Dihydrolipoyl dehydrogenase (MGAL_10B044191), Mytilus galloprovincialis

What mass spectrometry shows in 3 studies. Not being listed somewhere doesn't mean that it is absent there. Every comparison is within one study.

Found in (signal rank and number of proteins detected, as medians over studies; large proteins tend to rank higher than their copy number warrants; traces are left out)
oocytes	no. 160 of 2700 (1 study)
gill	no. 380 of 3600 (1 study)
hemocytes	no. 300 of 1100 (1 study)